Protein composition of extracellular vesicles from probiotic Escherichia coli A0 34/86 (EcO83) (rows 1–193 of 579)

Gram-negative bacteria such as E. coli shed extracellular vesicles, mostly outer membrane vesicles that carry outer membrane and periplasmic proteins. These vesicles were collected from the culture supernatant of the probiotic strain EcO83, grown into stationary phase in brain heart infusion broth. The supernatant was filtered, and the vesicles were pelleted by ultracentrifugation and then purified further on a density gradient. Proteins were identified against the E. coli K-12 reference proteome.

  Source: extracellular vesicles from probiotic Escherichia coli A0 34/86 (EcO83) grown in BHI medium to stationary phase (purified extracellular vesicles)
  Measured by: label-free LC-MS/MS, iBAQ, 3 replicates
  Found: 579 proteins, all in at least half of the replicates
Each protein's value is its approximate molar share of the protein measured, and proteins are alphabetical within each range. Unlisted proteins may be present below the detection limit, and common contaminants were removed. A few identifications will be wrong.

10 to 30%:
  borD
  ompA
  ompX

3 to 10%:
  ompC
  slyB

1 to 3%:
  dolP
  gor
  lpp
  ompF
  ompT
  ompW
  rcsF

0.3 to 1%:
  bamA
  cpoB
  fhuA
  fkpA
  mipA
  nlpD
  osmE
  pal
  rlpA
  rpmB
  rpmC
  rpsO
  rpsP
  rpsR
  rpsT
  skp
  slp
  tdk
  tolB
  tsx
  ushA
  yajG
  ydgH
  yiaD

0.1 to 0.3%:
  btuB
  dcrB
  dsbA
  eco
  fepA
  glnH
  hdeA
  hdeB
  hslJ
  lolB
  lpoA
  lptD
  lptE
  lptM
  mlaC
  mltA
  modA
  nmpC
  osmB
  pldA
  rplJ
  rplM
  rplN
  rplP
  rplQ
  rplR
  rplT
  rplV
  rplW
  rpsD
  rpsF
  rpsI
  rpsK
  rpsQ
  rpsU
  surA
  tcyJ
  tolC
  tufB/tufA
  ybiS
  yebO
  ygeR
  ygiW
  yjeI

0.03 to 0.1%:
  artI
  atpE
  bamB
  bamC
  bamD
  cirA
  creA
  cysP
  degP
  ecnA
  efeO
  emtA
  fadL
  fecA
  fimH
  fiu
  flgH
  ftnA
  ftsN
  groEL
  lolA
  lomR
  lpoB
  mlaA
  nlpE
  osmY
  potD
  ppiA
  pqqU
  proX
  rbsB
  rcnB
  rplA
  rplB
  rplD
  rplE
  rplF
  rplI
  rplK
  rplS
  rpsB
  rpsC
  rpsE
  rpsG
  rpsJ
  rpsM
  rpsN
  ybaY
  ybhC
  ydcL
  ydiY
  yfeY
  yggN
  yhcN
  yjjA
  ymgG
  yncE
  ynfB

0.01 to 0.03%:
  accD
  aceF
  adhE
  amiC
  ansB
  atpG
  cydA
  cydB
  dsbC
  endA
  fabI
  fimC
  fimF
  fimG
  fimI
  fliC
  fliD
  flu
  gapA
  hisJ
  ihfB
  ivy
  lptA
  mdoD
  metQ
  mgtA
  mltB
  nikA
  oppA
  pagP
  panC
  pliG
  pstS
  ptsI
  rna
  rplC
  rpmD
  rpsH
  rpsL
  sbp
  tatE
  trxA
  yaiW
  yajC
  ycfL
  yciC
  ydeQ
  yeaY
  ygdR
  yggE
  yghG
  yhjJ
  ymgD
  yqjC
  yqjD

Outer membrane proteins dominate the list, including OmpA, OmpX, OmpC, OmpF, OmpW, the Braun lipoprotein Lpp, Pal, SlyB and the protease OmpT, which is the signature of outer membrane vesicles. Periplasmic chaperones and binding proteins such as Skp, FkpA, DsbA, HdeA/HdeB and GlnH are also present. Ribosomal proteins appear among the more abundant entries, so some cytoplasmic material is carried along, possibly from vesicles formed during cell lysis in late culture.